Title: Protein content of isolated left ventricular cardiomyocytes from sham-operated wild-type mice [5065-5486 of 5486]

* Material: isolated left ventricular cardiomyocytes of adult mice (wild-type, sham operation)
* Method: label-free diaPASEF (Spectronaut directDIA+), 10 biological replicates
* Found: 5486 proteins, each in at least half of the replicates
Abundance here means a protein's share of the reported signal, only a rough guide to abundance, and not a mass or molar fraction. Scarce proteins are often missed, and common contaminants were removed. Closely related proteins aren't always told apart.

5065. Gamt Guanidinoacetate N-methyltransferase: 3.1 ppm
5066. Psmf1 Proteasome inhibitor PI31 subunit: 3.1 ppm
5067. Dcxr L-xylulose reductase: 3.1 ppm
5068. Papss1 Bifunctional 3'-phosphoadenosine 5'-phosphosulfate synthase 1: 3.1 ppm
5069. Ptpn2 Tyrosine-protein phosphatase non-receptor type 2: 3.1 ppm
5070. Zfyve1 Zinc finger FYVE domain-containing protein 1: 3.1 ppm
5071. Micall1 MICAL-like protein 1: 3.1 ppm
5072. Cuedc1 CUE domain-containing protein 1: 3.1 ppm
5073. Ubr5 E3 ubiquitin-protein ligase UBR5: 3.1 ppm
5074. Rnf31 E3 ubiquitin-protein ligase RNF31: 3.1 ppm
5075. Snap91 Clathrin coat assembly protein AP180: 3.1 ppm
5076. Ythdf1 YTH domain-containing family protein 1: 3.1 ppm
5077. Smarcc1 SWI/SNF complex subunit SMARCC1: 3.1 ppm
5078. Arhgap29 Rho GTPase-activating protein 29: 3 ppm
5079. Gid8 Glucose-induced degradation protein 8 homolog: 3 ppm
5080. Rgs6 Regulator of G-protein signaling 6: 3 ppm
5081. Ap3s1 AP-3 complex subunit sigma-1: 3 ppm
5082. Wdr41 WD repeat-containing protein 41: 3 ppm
5083. Exosc8 Exosome complex component RRP43: 3 ppm
5084. Ugt1a6 UDP-glucuronosyltransferase 1A6: 3 ppm
5085. Slc35b2 Adenosine 3'-phospho 5'-phosphosulfate transporter 1: 3 ppm
5086. Sp100 Nuclear autoantigen Sp-100: 3 ppm
5087. Dpy30 Protein dpy-30 homolog: 3 ppm
5088. Atg3 Ubiquitin-like-conjugating enzyme ATG3: 3 ppm
5089. Tmem176b Transmembrane protein 176B: 3 ppm
5090. Grk6 G protein-coupled receptor kinase 6: 3 ppm
5091. Dohh Deoxyhypusine hydroxylase: 3 ppm
5092. Abcd2 ATP-binding cassette sub-family D member 2: 3 ppm
5093. L1cam L1 cell adhesion molecule: 3 ppm
5094. Ash2l Set1/Ash2 histone methyltransferase complex subunit ASH2: 3 ppm
5095. Eef1akmt1 EEF1A lysine methyltransferase 1: 3 ppm
5096. Mvk Mevalonate kinase: 3 ppm
5097. Riox2 Ribosomal oxygenase 2: 3 ppm
5098. Ranbp9 Ran-binding protein 9: 3 ppm
5099. Commd9 COMM domain-containing protein 9: 2.9 ppm
5100. Filip1l Filamin A-interacting protein 1-like: 2.9 ppm
5101. Washc1 WASH complex subunit 1: 2.9 ppm
5102. Fli1 Friend leukemia integration 1 transcription factor: 2.9 ppm
5103. Dph1 2-(3-amino-3-carboxypropyl)histidine synthase subunit 1: 2.9 ppm
5104. Rchy1 RING finger and CHY zinc finger domain-containing protein 1: 2.9 ppm
5105. Tgtp2/Tgtp1 T-cell-specific guanine nucleotide triphosphate-binding protein 2: 2.9 ppm
5106. Zng1 Zinc-regulated GTPase metalloprotein activator 1: 2.9 ppm
5107. Gpsm1 G-protein-signaling modulator 1: 2.9 ppm
5108. Nhlrc1 E3 ubiquitin-protein ligase NHLRC1: 2.9 ppm
5109. Rap1gap2 Rap1 GTPase-activating protein 2: 2.9 ppm
5110. Polr3c DNA-directed RNA polymerase III subunit RPC3: 2.9 ppm
5111. Stk11ip Serine/threonine-protein kinase 11-interacting protein: 2.9 ppm
5112. Dpyd Dihydropyrimidine dehydrogenase [NADP(+)]: 2.9 ppm
5113. Safb2 Scaffold attachment factor B2: 2.9 ppm
5114. Sike1 Suppressor of IKBKE 1: 2.9 ppm
5115. Pold2 DNA polymerase delta subunit 2: 2.9 ppm
5116. Pycard Apoptosis-associated speck-like protein containing a CARD: 2.9 ppm
5117. Rps6kb1 Ribosomal protein S6 kinase beta-1: 2.9 ppm
5118. Mcrip2 MAPK regulated corepressor interacting protein 2: 2.9 ppm
5119. Dclk1 Serine/threonine-protein kinase DCLK1: 2.9 ppm
5120. Tax1bp1 Tax1-binding protein 1 homolog: 2.9 ppm
5121. Bmp10 Bone morphogenetic protein 10: 2.9 ppm
5122. Bag1 BAG family molecular chaperone regulator 1: 2.9 ppm
5123. Zfand6 AN1-type zinc finger protein 6: 2.9 ppm
5124. Kpna6 Importin subunit alpha-7: 2.9 ppm
5125. Umps Uridine 5'-monophosphate synthase: 2.9 ppm
5126. Gfpt2 Glutamine--fructose-6-phosphate aminotransferase [isomerizing] 2: 2.8 ppm
5127. Exosc9 Exosome complex component RRP45: 2.8 ppm
5128. Gap43 Neuromodulin: 2.8 ppm
5129. Calcoco1 Calcium-binding and coiled-coil domain-containing protein 1: 2.8 ppm
5130. Nol11 Nucleolar protein 11: 2.8 ppm
5131. Atf6 Cyclic AMP-dependent transcription factor ATF-6 alpha: 2.8 ppm
5132. Gbp5 Guanylate-binding protein 5: 2.8 ppm
5133. Treml1 Trem-like transcript 1 protein: 2.8 ppm
5134. Gsdma Gasdermin-A: 2.8 ppm
5135. Ythdc2 3'-5' RNA helicase YTHDC2: 2.8 ppm
5136. Mapkapk3 MAP kinase-activated protein kinase 3: 2.8 ppm
5137. Trafd1 TRAF-type zinc finger domain-containing protein 1: 2.8 ppm
5138. Cox19 Cytochrome c oxidase assembly protein COX19: 2.8 ppm
5139. Dhps Deoxyhypusine synthase: 2.8 ppm
5140. Cfdp1 Craniofacial development protein 1: 2.8 ppm
5141. Gp5 Platelet glycoprotein V: 2.8 ppm
5142. Bccip BRCA2 and CDKN1A-interacting protein: 2.8 ppm
5143. Yrdc Threonylcarbamoyl-AMP synthase: 2.8 ppm
5144. Pex7 Peroxisomal targeting signal 2 receptor: 2.8 ppm
5145. Traf2 TNF receptor-associated factor 2: 2.8 ppm
5146. Xrcc1 DNA repair protein XRCC1: 2.8 ppm
5147. Pctp Phosphatidylcholine transfer protein: 2.8 ppm
5148. Ap4b1 AP-4 complex subunit beta-1: 2.8 ppm
5149. Rmnd5a E3 ubiquitin-protein ligase RMND5A: 2.8 ppm
5150. Gdpgp1 GDP-D-glucose phosphorylase 1: 2.8 ppm
5151. Ctnnd2 Catenin delta-2: 2.8 ppm
5152. Xpo4 Exportin-4: 2.7 ppm
5153. Hopx Homeodomain-only protein: 2.7 ppm
5154. Smco1 Single-pass membrane and coiled-coil domain-containing protein 1: 2.7 ppm
5155. Srek1 Splicing regulatory glutamine/lysine-rich protein 1: 2.7 ppm
5156. Tsc22d4 TSC22 domain family protein 4: 2.7 ppm
5157. Ccnyl1 Cyclin-Y-like protein 1: 2.7 ppm
5158. Pwp1 Periodic tryptophan protein 1 homolog: 2.7 ppm
5159. Rbks Ribokinase: 2.7 ppm
5160. Q5EBG8 Uncharacterized protein C1orf50 homolog: 2.7 ppm
5161. Ccdc6 Coiled-coil domain-containing protein 6: 2.7 ppm
5162. Rapgef2 Rap guanine nucleotide exchange factor 2: 2.7 ppm
5163. Snx8 Sorting nexin-8: 2.7 ppm
5164. Eif2d Eukaryotic translation initiation factor 2D: 2.7 ppm
5165. Fem1b Protein fem-1 homolog B: 2.7 ppm
5166. Tnip1 TNFAIP3-interacting protein 1: 2.7 ppm
5167. Lmtk2 Serine/threonine-protein kinase LMTK2: 2.7 ppm
5168. Ggact Gamma-glutamylaminecyclotransferase: 2.7 ppm
5169. Dop1b Protein DOP1B: 2.7 ppm
5170. Smcr8 Guanine nucleotide exchange protein SMCR8: 2.7 ppm
5171. Ptpn6 Tyrosine-protein phosphatase non-receptor type 6: 2.7 ppm
5172. Ap4m1 AP-4 complex subunit mu-1: 2.7 ppm
5173. Tbc1d13 TBC1 domain family member 13: 2.7 ppm
5174. Habp4 Intracellular hyaluronan-binding protein 4: 2.7 ppm
5175. Iglc1 Ig lambda-1 chain C region: 2.7 ppm
5176. Tbce Tubulin-specific chaperone E: 2.7 ppm
5177. Dhx16 RNA helicase: 2.7 ppm
5178. Arfgap3 ADP-ribosylation factor GTPase-activating protein 3: 2.7 ppm
5179. Yap1 Transcriptional coactivator YAP1: 2.7 ppm
5180. Agr2 Anterior gradient protein 2 homolog: 2.7 ppm
5181. Ppp1r8 Nuclear inhibitor of protein phosphatase 1: 2.7 ppm
5182. Wipf3 WAS/WASL-interacting protein family member 3: 2.7 ppm
5183. Kifbp KIF-binding protein: 2.7 ppm
5184. Sec31b Protein transport protein Sec31B: 2.7 ppm
5185. Spns1 Protein spinster homolog 1: 2.6 ppm
5186. Trmt1l tRNA (guanine(27)-N(2))-dimethyltransferase: 2.6 ppm
5187. Hat1 Histone acetyltransferase type B catalytic subunit: 2.6 ppm
5188. Map4k2 Mitogen-activated protein kinase kinase kinase kinase 2: 2.6 ppm
5189. 8030462N17Rik RIKEN cDNA 8030462N17 gene: 2.6 ppm
5190. Afap1 Actin filament-associated protein 1: 2.6 ppm
5191. Apbb2 Amyloid beta precursor protein binding family B member 2: 2.6 ppm
5192. Rbm26 RNA-binding protein 26: 2.6 ppm
5193. Vti1a Vesicle transport through interaction with t-SNAREs homolog 1A: 2.6 ppm
5194. Gorasp1 Golgi reassembly-stacking protein 1: 2.6 ppm
5195. Stam2 Signal transducing adapter molecule 2: 2.6 ppm
5196. Sestd1 SEC14 domain and spectrin repeat-containing protein 1: 2.6 ppm
5197. Ppig Peptidyl-prolyl cis-trans isomerase G: 2.6 ppm
5198. Ufsp1 Ufm1-specific protease 1: 2.6 ppm
5199. Arpp19 cAMP-regulated phosphoprotein 19: 2.6 ppm
5200. Syap1 Synapse-associated protein 1: 2.6 ppm
5201. Slc7a5 Large neutral amino acids transporter small subunit 1: 2.6 ppm
5202. Prelid3b PRELI domain containing protein 3B: 2.6 ppm
5203. Otud7b OTU domain-containing protein 7B: 2.6 ppm
5204. Dusp28 Dual specificity phosphatase 28: 2.6 ppm
5205. Reps1 RalBP1-associated Eps domain-containing protein 1: 2.6 ppm
5206. Chm Rab proteins geranylgeranyltransferase component A 1: 2.6 ppm
5207. Rbm10 RNA-binding protein 10: 2.6 ppm
5208. Fbxw5 F-box/WD repeat-containing protein 5: 2.6 ppm
5209. Csdc2 Cold shock domain-containing protein C2: 2.6 ppm
5210. Q9CWU4 UPF0690 protein C1orf52 homolog: 2.6 ppm
5211. Map7 Ensconsin: 2.6 ppm
5212. Rnf207 RING finger protein 207: 2.6 ppm
5213. Cep170 Centrosomal protein of 170 kDa: 2.6 ppm
5214. Aven Cell death regulator Aven: 2.5 ppm
5215. Copz2 Coatomer subunit zeta-2: 2.5 ppm
5216. Aacs Acetoacetyl-CoA synthetase: 2.5 ppm
5217. Stk11 Serine/threonine-protein kinase STK11: 2.5 ppm
5218. Lsp1 Lymphocyte-specific protein 1: 2.5 ppm
5219. Urm1 Ubiquitin-related modifier 1: 2.5 ppm
5220. Klhdc4 Kelch domain containing 4: 2.5 ppm
5221. Zyg11b Protein zyg-11 homolog B: 2.5 ppm
5222. Pde4a 3',5'-cyclic-AMP phosphodiesterase 4A: 2.5 ppm
5223. Vps50 Syndetin: 2.5 ppm
5224. Wdr81 WD repeat-containing protein 81: 2.5 ppm
5225. Q8C3W1 Uncharacterized protein C1orf198 homolog: 2.5 ppm
5226. Ocrl Inositol polyphosphate 5-phosphatase OCRL: 2.5 ppm
5227. Khk Ketohexokinase: 2.5 ppm
5228. Dlgap4 Disks large-associated protein 4: 2.5 ppm
5229. Washc2 WASH complex subunit 2: 2.5 ppm
5230. Asb10 Ankyrin repeat and SOCS box protein 10: 2.5 ppm
5231. Zcchc8 Zinc finger CCHC domain-containing protein 8: 2.5 ppm
5232. Eps8 Epidermal growth factor receptor kinase substrate 8: 2.5 ppm
5233. Clec1b C-type lectin domain family 1 member B: 2.5 ppm
5234. Dffa DNA fragmentation factor subunit alpha: 2.5 ppm
5235. Lrsam1 E3 ubiquitin-protein ligase LRSAM1: 2.5 ppm
5236. Stx18 Syntaxin-18: 2.5 ppm
5237. Hlcs Biotin--protein ligase: 2.5 ppm
5238. Arhgap21 Rho GTPase-activating protein 21: 2.5 ppm
5239. Tmf1 TATA element modulatory factor: 2.5 ppm
5240. Vcpip1 Deubiquitinating protein VCPIP1: 2.5 ppm
5241. Osbpl6 Oxysterol-binding protein-related protein 6: 2.5 ppm
5242. Igkv12-46 Immunoglobulin kappa variable 12-46: 2.5 ppm
5243. Rnf20 E3 ubiquitin-protein ligase BRE1A: 2.4 ppm
5244. Gab1 Growth factor receptor bound protein 2-associated protein 1: 2.4 ppm
5245. Crebbp Histone lysine acetyltransferase CREBBP: 2.4 ppm
5246. Cd74 H-2 class II histocompatibility antigen gamma chain: 2.4 ppm
5247. Dtnb Dystrobrevin: 2.4 ppm
5248. Dvl1 Segment polarity protein dishevelled homolog DVL-1: 2.4 ppm
5249. Nubp2 Cytosolic Fe-S cluster assembly factor NUBP2: 2.4 ppm
5250. Krit1 Krev interaction trapped protein 1: 2.4 ppm
5251. Rfc3 Replication factor C subunit 3: 2.4 ppm
5252. Ganc Neutral alpha-glucosidase C: 2.4 ppm
5253. Iglc2 Ig lambda-2 chain C region: 2.4 ppm
5254. Sh2d4a SH2 domain-containing protein 4A: 2.4 ppm
5255. Akap10 A-kinase anchor protein 10, mitochondrial: 2.4 ppm
5256. Wwc2 Protein WWC2: 2.4 ppm
5257. Znrd2 Protein ZNRD2: 2.4 ppm
5258. Ppm1e Protein phosphatase 1E: 2.4 ppm
5259. Bin1 Myc box-dependent-interacting protein 1: 2.4 ppm
5260. Grwd1 Glutamate-rich WD repeat-containing protein 1: 2.4 ppm
5261. Mkln1 Muskelin: 2.4 ppm
5262. Akr1c13 Aldo-keto reductase family 1 member C13: 2.4 ppm
5263. Rabep2 Rab GTPase-binding effector protein 2: 2.3 ppm
5264. Ubap2 Ubiquitin-associated protein 2: 2.3 ppm
5265. Stam Signal transducing adapter molecule 1: 2.3 ppm
5266. Ccser2 Serine-rich coiled-coil domain-containing protein 2: 2.3 ppm
5267. Alcam CD166 antigen: 2.3 ppm
5268. Hook1 Protein Hook homolog 1: 2.3 ppm
5269. Hemk2 Methyltransferase HEMK2: 2.3 ppm
5270. Fhip2a FHF complex subunit HOOK interacting protein 2A: 2.3 ppm
5271. Atp8a2 Phospholipid-transporting ATPase IB: 2.3 ppm
5272. Pts 6-pyruvoyl tetrahydrobiopterin synthase: 2.3 ppm
5273. Pkia cAMP-dependent protein kinase inhibitor alpha: 2.3 ppm
5274. Kif3b Kinesin-like protein KIF3B: 2.3 ppm
5275. Fggy FGGY carbohydrate kinase domain-containing protein: 2.3 ppm
5276. Snrpc U1 small nuclear ribonucleoprotein C: 2.3 ppm
5277. Tbc1d23 TBC1 domain family member 23: 2.3 ppm
5278. Nefh Neurofilament heavy polypeptide: 2.3 ppm
5279. Fuom Fucose mutarotase: 2.3 ppm
5280. Pik3cb Phosphatidylinositol 4,5-bisphosphate 3-kinase catalytic subunit beta isoform: 2.3 ppm
5281. Ap4e1 AP-4 complex subunit epsilon-1: 2.3 ppm
5282. Stbd1 Starch-binding domain-containing protein 1: 2.3 ppm
5283. Sipa1l2 Signal-induced proliferation-associated 1-like protein 2: 2.3 ppm
5284. Thtpa Thiamine-triphosphatase: 2.3 ppm
5285. Prmt7 Protein arginine N-methyltransferase 7: 2.3 ppm
5286. Pld4 5'-3' exonuclease PLD4: 2.3 ppm
5287. Prpf39 Pre-mRNA-processing factor 39: 2.3 ppm
5288. Tnrc6b Trinucleotide repeat-containing gene 6B protein: 2.3 ppm
5289. Vps37c Vacuolar protein sorting-associated protein 37C: 2.3 ppm
5290. Prkar1b cAMP-dependent protein kinase type I-beta regulatory subunit: 2.3 ppm
5291. Hexim1 Protein HEXIM1: 2.3 ppm
5292. Med12 Mediator of RNA polymerase II transcription subunit 12: 2.3 ppm
5293. Cfap36 Cilia- and flagella-associated protein 36: 2.3 ppm
5294. 2700097O09Rik RIKEN cDNA 2700097O09 gene: 2.3 ppm
5295. Akap8l A-kinase anchor protein 8-like: 2.3 ppm
5296. 019: 2.2 ppm
5297. Agtpbp1 Cytosolic carboxypeptidase 1: 2.2 ppm
5298. Ift25 Intraflagellar transport protein 25 homolog: 2.2 ppm
5299. Serpina10 Protein Z-dependent protease inhibitor: 2.2 ppm
5300. Sharpin Sharpin: 2.2 ppm
5301. Chac2 Putative glutathione-specific gamma-glutamylcyclotransferase 2: 2.2 ppm
5302. Ptrh1 Probable peptidyl-tRNA hydrolase: 2.2 ppm
5303. Dhx32 Putative pre-mRNA-splicing factor ATP-dependent RNA helicase DHX32: 2.2 ppm
5304. Gkap1 G kinase-anchoring protein 1: 2.2 ppm
5305. Pus7 Pseudouridylate synthase 7 homolog: 2.2 ppm
5306. Rab3b Ras-related protein Rab-3B: 2.2 ppm
5307. Ylpm1 YLP motif-containing protein 1: 2.2 ppm
5308. Kalrn Kalirin: 2.2 ppm
5309. Micu2 Calcium uptake protein 2, mitochondrial: 2.2 ppm
5310. Rasgrp2 RAS guanyl-releasing protein 2: 2.2 ppm
5311. Tti1 TELO2-interacting protein 1 homolog: 2.2 ppm
5312. Tpmt Thiopurine S-methyltransferase: 2.2 ppm
5313. Ubqln1 Ubiquilin-1: 2.2 ppm
5314. Senp8 Sentrin-specific protease 8: 2.2 ppm
5315. Magi3 Membrane-associated guanylate kinase, WW and PDZ domain-containing protein 3: 2.2 ppm
5316. Bloc1s3 Biogenesis of lysosome-related organelles complex 1 subunit 3: 2.2 ppm
5317. Dph2 2-(3-amino-3-carboxypropyl)histidine synthase subunit 2: 2.2 ppm
5318. Ptar1 Protein prenyltransferase alpha subunit repeat containing 1: 2.2 ppm
5319. Ddt D-dopachrome decarboxylase: 2.2 ppm
5320. Rpap3 RNA polymerase II-associated protein 3: 2.2 ppm
5321. Pdzd2 PDZ domain containing 2: 2.2 ppm
5322. Nhej1 Non-homologous end-joining factor 1: 2.2 ppm
5323. Hif1an Hypoxia-inducible factor 1-alpha inhibitor: 2.2 ppm
5324. Chil3 Chitinase-like protein 3: 2.2 ppm
5325. Parn Poly(A)-specific ribonuclease PARN: 2.2 ppm
5326. 5730455P16Rik Protein Njmu-R1: 2.2 ppm
5327. Gatad2b Transcriptional repressor p66-beta: 2.2 ppm
5328. Irgq Immunity-related GTPase family Q protein: 2.2 ppm
5329. Mpped2 Metallophosphoesterase MPPED2: 2.2 ppm
5330. Pdlim2 PDZ and LIM domain protein 2: 2.2 ppm
5331. Prcc Papillary Renal Cell carcinoma (Translocation-associated): 2.2 ppm
5332. Scoc Short coiled-coil protein: 2.2 ppm
5333. Tsc22d2 TSC22 domain family protein 2: 2.1 ppm
5334. Gigyf2 GRB10-interacting GYF protein 2: 2.1 ppm
5335. Nabp2 SOSS complex subunit B1: 2.1 ppm
5336. Nup35 Nucleoporin NUP35: 2.1 ppm
5337. Tpk1 Thiamine pyrophosphokinase 1: 2.1 ppm
5338. Med23 Mediator of RNA polymerase II transcription subunit 23: 2.1 ppm
5339. Uck1 Uridine-cytidine kinase 1: 2.1 ppm
5340. Npm3 Nucleoplasmin-3: 2.1 ppm
5341. Ccdc69 Coiled-coil domain-containing protein 69: 2.1 ppm
5342. Mpo Myeloperoxidase: 2.1 ppm
5343. Syn1 Synapsin-1: 2.1 ppm
5344. Tnfaip2 Tumor necrosis factor alpha-induced protein 2: 2.1 ppm
5345. Mpz Myelin protein P0: 2.1 ppm
5346. Tbc1d20 TBC1 domain family member 20: 2.1 ppm
5347. Csmd1 CUB and sushi domain-containing protein 1: 2.1 ppm
5348. Fmr1 Fragile X messenger ribonucleoprotein 1: 2.1 ppm
5349. Prkdc DNA-dependent protein kinase catalytic subunit: 2.1 ppm
5350. Ikbkg NF-kappa-B essential modulator: 2.1 ppm
5351. Shc1 SHC-transforming protein 1: 2 ppm
5352. Triap1 TP53-regulated inhibitor of apoptosis 1: 2 ppm
5353. Adissp Adipose-secreted signaling protein: 2 ppm
5354. Trim12c Tripartite motif-containing 12C: 2 ppm
5355. Cpeb2 Cytoplasmic polyadenylation element-binding protein 2: 2 ppm
5356. Lrrc20 Leucine-rich repeat-containing protein 20: 2 ppm
5357. 030: 2 ppm
5358. Parp10 Protein mono-ADP-ribosyltransferase PARP10: 2 ppm
5359. Phka2 Phosphorylase b kinase regulatory subunit alpha, liver isoform: 2 ppm
5360. Atg4b Cysteine protease ATG4B: 2 ppm
5361. Slc4a7 Anion exchange protein: 2 ppm
5362. Rint1 RAD50-interacting protein 1: 2 ppm
5363. Slc26a6 Solute carrier family 26 member 6: 2 ppm
5364. Adnp Activity-dependent neuroprotector homeobox protein: 2 ppm
5365. Ccdc9 Coiled-coil domain-containing protein 9: 2 ppm
5366. Ube2f NEDD8-conjugating enzyme UBE2F: 2 ppm
5367. Snca Alpha-synuclein: 2 ppm
5368. Dph5 Diphthine methyl ester synthase: 2 ppm
5369. Dmxl2 DmX-like protein 2: 2 ppm
5370. Smg1 Serine/threonine-protein kinase SMG1: 2 ppm
5371. Aldh3a1 Aldehyde dehydrogenase, dimeric NADP-preferring: 2 ppm
5372. Sf3b4 Splicing factor 3B subunit 4: 2 ppm
5373. Gnb5 Guanine nucleotide-binding protein subunit beta-5: 2 ppm
5374. Apaf1 Apoptotic protease-activating factor 1: 1.9 ppm
5375. Iqgap3 IQ motif containing GTPase activating protein 3: 1.9 ppm
5376. Ipo8 Importin-8: 1.9 ppm
5377. Phkg2 Phosphorylase b kinase gamma catalytic chain, liver/testis isoform: 1.9 ppm
5378. Wbp11 WW domain-binding protein 11: 1.9 ppm
5379. 018: 1.9 ppm
5380. Pitpnm1 Membrane-associated phosphatidylinositol transfer protein 1: 1.9 ppm
5381. Mocs2 Molybdopterin synthase catalytic subunit: 1.9 ppm
5382. Phactr2 Phosphatase and actin regulator: 1.9 ppm
5383. H2-Eb1 H-2 class II histocompatibility antigen, E-S beta chain: 1.9 ppm
5384. Mapda N6-Methyl-AMP deaminase: 1.9 ppm
5385. Frmd5 FERM domain containing 5: 1.9 ppm
5386. Ubash3b Ubiquitin-associated and SH3 domain-containing protein B: 1.9 ppm
5387. Th Tyrosine 3-monooxygenase: 1.9 ppm
5388. Arhgap44 Rho GTPase-activating protein 44: 1.9 ppm
5389. 043: 1.9 ppm
5390. Esrrb Steroid hormone receptor ERR2: 1.9 ppm
5391. Gstp3 Glutathione S-transferase: 1.9 ppm
5392. Hal Histidine ammonia-lyase: 1.9 ppm
5393. Phospho2 Pyridoxal phosphate phosphatase PHOSPHO2: 1.9 ppm
5394. Ppp2r1b Serine/threonine-protein phosphatase 2A 65 kDa regulatory subunit A beta isoform: 1.9 ppm
5395. Fbxo4 F-box only protein 4: 1.8 ppm
5396. Stk4 Serine/threonine-protein kinase 4: 1.8 ppm
5397. Golga1 Golgin subfamily A member 1: 1.8 ppm
5398. Pkp1 Plakophilin-1: 1.8 ppm
5399. 020: 1.8 ppm
5400. 025: 1.8 ppm
5401. Pof1b Protein POF1B: 1.8 ppm
5402. 013: 1.8 ppm
5403. Ap5b1 AP-5 complex subunit beta-1: 1.8 ppm
5404. Dmap1 DNA methyltransferase 1-associated protein 1: 1.8 ppm
5405. Rangrf Ran guanine nucleotide release factor: 1.8 ppm
5406. Smg9 Nonsense-mediated mRNA decay factor SMG9: 1.8 ppm
5407. Ube2g1 Ubiquitin-conjugating enzyme E2 G1: 1.8 ppm
5408. Lbh Protein LBH: 1.8 ppm
5409. Mad1l1 Mitotic spindle assembly checkpoint protein MAD1: 1.8 ppm
5410. Aldh1a7 Aldehyde dehydrogenase, cytosolic 1: 1.8 ppm
5411. Ndor1 NADPH-dependent diflavin oxidoreductase 1: 1.8 ppm
5412. 008: 1.8 ppm
5413. Clec16a Protein CLEC16A: 1.8 ppm
5414. Chdh Choline dehydrogenase, mitochondrial: 1.8 ppm
5415. Prg2 Bone marrow proteoglycan: 1.8 ppm
5416. Aldh3b2 Aldehyde dehydrogenase family 3 member B2: 1.8 ppm
5417. Pde5a cGMP-specific 3',5'-cyclic phosphodiesterase: 1.8 ppm
5418. Pak1 non-specific serine/threonine protein kinase: 1.8 ppm
5419. Dpf2 Zinc finger protein ubi-d4: 1.8 ppm
5420. Uba1y Ubiquitin-like modifier-activating enzyme 1 Y: 1.8 ppm
5421. Elp4 Elongator complex protein 4: 1.8 ppm
5422. 015: 1.8 ppm
5423. Ctnnbip1 Beta-catenin-interacting protein 1: 1.8 ppm
5424. Agap1 Arf-GAP with GTPase, ANK repeat and PH domain-containing protein 1: 1.7 ppm
5425. Ankrd52 Serine/threonine-protein phosphatase 6 regulatory ankyrin repeat subunit C: 1.7 ppm
5426. Prkar2b cAMP-dependent protein kinase type II-beta regulatory subunit: 1.7 ppm
5427. Gpn1 GPN-loop GTPase 1: 1.7 ppm
5428. Actn3 Alpha-actinin-3: 1.7 ppm
5429. Dsg4 Desmoglein-4: 1.7 ppm
5430. Wtap Pre-mRNA-splicing regulator WTAP: 1.7 ppm
5431. Serpinb5 Serpin B5: 1.7 ppm
5432. Cyp2f2 Cytochrome P450 2F2: 1.7 ppm
5433. Cilp2 Cartilage intermediate layer protein 2: 1.7 ppm
5434. Zc3h14 Zinc finger CCCH domain-containing protein 14: 1.7 ppm
5435. 023: 1.7 ppm
5436. Kif5a Kinesin heavy chain isoform 5A: 1.7 ppm
5437. Wwp2 NEDD4-like E3 ubiquitin-protein ligase WWP2: 1.7 ppm
5438. Prx Periaxin: 1.7 ppm
5439. Ccn2 CCN family member 2: 1.7 ppm
5440. Cyp2e1 Cytochrome P450 2E1: 1.7 ppm
5441. Ptk2b Protein-tyrosine kinase 2-beta: 1.7 ppm
5442. Anxa8 Annexin A8: 1.7 ppm
5443. 2310022A10Rik RIKEN cDNA 2310022A10 gene: 1.7 ppm
5444. Lrrc15 Leucine-rich repeat-containing protein 15: 1.7 ppm
5445. Ca5b Carbonic anhydrase 5B, mitochondrial: 1.7 ppm
5446. Taf6 Transcription initiation factor TFIID subunit 6: 1.7 ppm
5447. Pls1 Plastin-1: 1.7 ppm
5448. Gm35339 Predicted gene, 35339: 1.6 ppm
5449. Gatad2a Transcriptional repressor p66 alpha: 1.6 ppm
5450. Acp5 Tartrate-resistant acid phosphatase type 5: 1.6 ppm
5451. Mbp Myelin basic protein: 1.6 ppm
5452. Thrsp Thyroid hormone-inducible hepatic protein: 1.6 ppm
5453. Wapl Wings apart-like protein homolog: 1.6 ppm
5454. Golph3l Golgi phosphoprotein 3-like: 1.6 ppm
5455. Sfn 14-3-3 protein sigma: 1.6 ppm
5456. Wnk2 Serine/threonine-protein kinase WNK2: 1.6 ppm
5457. Gp1ba Platelet glycoprotein Ib alpha chain: 1.6 ppm
5458. Npl N-acetylneuraminate lyase: 1.6 ppm
5459. Plin1 Perilipin-1: 1.6 ppm
5460. Znf428 Zinc finger protein 428: 1.6 ppm
5461. Tbc1d10a TBC1 domain family member 10A: 1.6 ppm
5462. Gask1b Golgi-associated kinase 1B: 1.6 ppm
5463. 028: 1.6 ppm
5464. C1qtnf3 Complement C1q tumor necrosis factor-related protein 3: 1.6 ppm
5465. Shroom2 Protein Shroom2: 1.6 ppm
5466. Acot4 Peroxisomal succinyl-coenzyme A thioesterase: 1.6 ppm
5467. Ppcdc Phosphopantothenoylcysteine decarboxylase: 1.6 ppm
5468. Acsm3 Acyl-coenzyme A synthetase ACSM3, mitochondrial: 1.6 ppm
5469. Sos2 Son of sevenless homolog 2: 1.6 ppm
5470. Ctu2 Cytoplasmic tRNA 2-thiolation protein 2: 1.6 ppm
5471. Phaf1 Phagosome assembly factor 1: 1.6 ppm
5472. Myom3 Myomesin-3: 1.6 ppm
5473. Bicd1 Protein bicaudal D homolog 1: 1.6 ppm
5474. Eif4ebp1 Eukaryotic translation initiation factor 4E-binding protein 1: 1.5 ppm
5475. 2200002D01Rik RIKEN cDNA 2200002D01 gene: 1.5 ppm
5476. 024: 1.5 ppm
5477. Rnf166 E3 ubiquitin-protein ligase RNF166: 1.5 ppm
5478. Rsc1a1 Regulatory solute carrier protein family 1 member 1: 1.5 ppm
5479. 006: 1.5 ppm
5480. Nmral1 NmrA-like family domain-containing protein 1: 1.5 ppm
5481. Sgk3 Serine/threonine-protein kinase Sgk3: 1.5 ppm
5482. Ctf1 Cardiotrophin-1: 1.5 ppm
5483. Serpinb6d OTTMUSG00000000712 protein: 1.4 ppm
5484. Eny2 Transcription and mRNA export factor ENY2: 1.3 ppm
5485. Jpt2 Jupiter microtubule associated homolog 2: 1.3 ppm
5486. Trak2 Trafficking protein, kinesin binding 2: 1.2 ppm